**Gamma-crystallin N-A (crygna), Danio rerio**

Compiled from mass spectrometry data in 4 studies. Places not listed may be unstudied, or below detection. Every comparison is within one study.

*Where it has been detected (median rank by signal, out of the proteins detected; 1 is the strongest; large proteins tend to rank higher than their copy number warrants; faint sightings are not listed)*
eye  no. 40 of 1700 (2 studies, 29 to 51)
larva  no. 2900 of 6000 (1 study)

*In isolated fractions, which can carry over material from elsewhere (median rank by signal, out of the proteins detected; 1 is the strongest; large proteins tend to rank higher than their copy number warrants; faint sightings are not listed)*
lens, nucleus  no. 21 of 1500 (1 study)
lens, cortex  no. 23 of 1600 (1 study)